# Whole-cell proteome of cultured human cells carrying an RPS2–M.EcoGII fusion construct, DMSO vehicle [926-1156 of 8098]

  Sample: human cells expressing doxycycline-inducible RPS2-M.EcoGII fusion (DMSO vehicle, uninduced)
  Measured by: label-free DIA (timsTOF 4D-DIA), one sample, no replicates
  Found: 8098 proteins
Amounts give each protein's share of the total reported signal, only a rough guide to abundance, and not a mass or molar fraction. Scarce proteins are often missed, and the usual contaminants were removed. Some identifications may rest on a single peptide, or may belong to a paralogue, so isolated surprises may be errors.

  ERO1A: 200 ppm
  IPO7: 200 ppm
  MRPS6: 200 ppm
  DLD: 200 ppm
  CLUH: 200 ppm
  AMPD2: 200 ppm
  NUP205: 200 ppm
  KLC1/KLC2: 200 ppm
  NUP98: 200 ppm
  SSR1: 200 ppm
  CORO1C: 200 ppm
  ECPAS: 200 ppm
  CDV3: 200 ppm
  BCCIP: 200 ppm
  ADD2: 200 ppm
  CDC5L: 200 ppm
  GALK1: 200 ppm
  PKN1: 200 ppm
  AHNAK2: 200 ppm
  CTTN: 200 ppm
  NNT: 200 ppm
  ELOVL5: 190 ppm
  CDK5: 190 ppm
  BZW1: 190 ppm
  RAP1B/RAP1BL: 190 ppm
  GEMIN5: 190 ppm
  OGT: 190 ppm
  GSS: 190 ppm
  ACO1: 190 ppm
  EDC4: 190 ppm
  AGL: 190 ppm
  UBLCP1: 190 ppm
  NUP107: 190 ppm
  PRPF3: 190 ppm
  CEPT1: 190 ppm
  UBTF: 190 ppm
  IMPA1: 190 ppm
  FTSJ3: 190 ppm
  SPART: 190 ppm
  AIP: 190 ppm
  XPO5: 190 ppm
  PPP5C: 190 ppm
  ZC3HAV1: 190 ppm
  PDHB: 190 ppm
  RBM5/RBM10: 190 ppm
  SEC22B: 190 ppm
  ATP6V0A1: 190 ppm
  ALDH1A2: 190 ppm
  AASDHPPT: 190 ppm
  AK4: 190 ppm
  LAMP1: 190 ppm
  CAPN1: 190 ppm
  FAM162A: 190 ppm
  NDUFS2: 190 ppm
  NUP153: 190 ppm
  COPG1: 190 ppm
  STK26: 190 ppm
  FKBP10: 190 ppm
  NKRF: 190 ppm
  SEC61A1: 190 ppm
  MTDH: 190 ppm
  DARS2: 190 ppm
  UTP15: 190 ppm
  DNAJC2: 190 ppm
  TSPAN3: 190 ppm
  GET3: 190 ppm
  SEPTIN11/SEPTIN8/SEPTIN6: 190 ppm
  TARDBP: 190 ppm
  MYDGF: 190 ppm
  MAGED2: 180 ppm
  TTLL12: 180 ppm
  CNN3: 180 ppm
  LARP4: 180 ppm
  MRPS23: 180 ppm
  UQCRC2: 180 ppm
  AP1S1: 180 ppm
  BLMH: 180 ppm
  MTCH2: 180 ppm
  TARS2: 180 ppm
  NUDT10/NUDT4B/NUDT11/…: 180 ppm
  NDUFB8: 180 ppm
  BAG6: 180 ppm
  MSH6: 180 ppm
  CSTB: 180 ppm
  PPP6C: 180 ppm
  NDUFV1: 180 ppm
  TPM3: 180 ppm
  BCS1L: 180 ppm
  COPS4: 180 ppm
  TXNDC17: 180 ppm
  PELO: 180 ppm
  YME1L1: 180 ppm
  NDUFS7: 180 ppm
  TSFM: 180 ppm
  SMARCB1: 180 ppm
  SAMM50: 180 ppm
  FRK: 180 ppm
  EIF2B1: 180 ppm
  PRRC2A: 180 ppm
  ALG8: 180 ppm
  ALDH1L2/ALDH1L1: 180 ppm
  MAPK3: 180 ppm
  AP2A1: 180 ppm
  ETF1: 180 ppm
  DDX47: 180 ppm
  GNL1: 180 ppm
  CDC25C: 180 ppm
  AAAS: 180 ppm
  RPA1: 180 ppm
  CHD4: 180 ppm
  EBNA1BP2: 180 ppm
  TES: 180 ppm
  SCD: 180 ppm
  DAP3: 180 ppm
  ZYX: 180 ppm
  PTCD3: 180 ppm
  UBA6: 180 ppm
  UBE2V2: 180 ppm
  UBE2S: 180 ppm
  WDR12: 170 ppm
  IDH3B: 170 ppm
  HNRNPUL1: 170 ppm
  MBNL3/MBNL1: 170 ppm
  PPID: 170 ppm
  CCDC124: 170 ppm
  PMPCB: 170 ppm
  GNPDA1/GNPDA2: 170 ppm
  LUC7L3: 170 ppm
  TBCC: 170 ppm
  SMU1: 170 ppm
  NAT10: 170 ppm
  VPS29: 170 ppm
  WDR36: 170 ppm
  PATZ1: 170 ppm
  THUMPD3: 170 ppm
  NOP14: 170 ppm
  FLNC: 170 ppm
  BAZ1B: 170 ppm
  ZFR: 170 ppm
  C8orf33: 170 ppm
  STRAP: 170 ppm
  UCK2/UCK1: 170 ppm
  DHFR: 170 ppm
  PRDX5: 170 ppm
  PPP4C: 170 ppm
  CCAR2: 170 ppm
  DHX37: 170 ppm
  QNG1: 170 ppm
  SRP14: 170 ppm
  ECI1: 170 ppm
  PGRMC1: 170 ppm
  MKI67: 170 ppm
  ACAA2: 170 ppm
  EXOSC9: 170 ppm
  CORO1B: 170 ppm
  NDUFAF4: 170 ppm
  PSMD12: 170 ppm
  FXR1: 170 ppm
  POLR2A: 170 ppm
  UCHL5: 170 ppm
  LASP1: 170 ppm
  RALB/RALA: 170 ppm
  ANXA7: 170 ppm
  PRPS2: 170 ppm
  KIF11: 170 ppm
  CMSS1: 170 ppm
  DNAJC9: 170 ppm
  PGP: 170 ppm
  USP39: 170 ppm
  ATP6V1B2: 170 ppm
  TRA2B: 170 ppm
  HS1BP3: 170 ppm
  MOV10: 170 ppm
  EIF1B/EIF1: 170 ppm
  LZTFL1: 170 ppm
  PELP1: 170 ppm
  COPE: 170 ppm
  ACOT7: 170 ppm
  SEPTIN9: 170 ppm
  PPIL4: 170 ppm
  CDC73: 170 ppm
  MVD: 170 ppm
  EIF4E: 170 ppm
  MDN1: 170 ppm
  BLVRA: 170 ppm
  EXOSC6: 170 ppm
  TCEAL4: 170 ppm
  MYADM: 170 ppm
  LARP7: 170 ppm
  BYSL: 170 ppm
  NDUFS3: 170 ppm
  DIABLO: 160 ppm
  ABCD3: 160 ppm
  JUP: 160 ppm
  SLC25A24: 160 ppm
  SMC4: 160 ppm
  SLC35B2: 160 ppm
  GNG12: 160 ppm
  VAMP7: 160 ppm
  CTPS1/CTPS2: 160 ppm
  PDE12: 160 ppm
  SAFB: 160 ppm
  COPB1: 160 ppm
  NDUFA13: 160 ppm
  WDR6: 160 ppm
  SF1: 160 ppm
  CPSF6: 160 ppm
  GSPT2/GSPT1: 160 ppm
  UBAP2L: 160 ppm
  PRPF38A: 160 ppm
  TYMS: 160 ppm
  LIN7C: 160 ppm
  PHF8: 160 ppm
  AKAP12: 160 ppm
  MAPK14: 160 ppm
  ANKRD17/ANKHD1: 160 ppm
  POLR2L: 160 ppm
  NSFL1C: 160 ppm
  PPAT: 160 ppm
  EXOSC2: 160 ppm
  LYAR: 160 ppm
  LRRK1: 160 ppm
  EMC1: 160 ppm
  MRPS22: 160 ppm
  SEC62: 160 ppm
  CSRP2: 160 ppm
  NXF1: 160 ppm
  PPP6R3: 160 ppm
  RRAGC: 160 ppm
  CCAR1: 160 ppm
  LSS: 160 ppm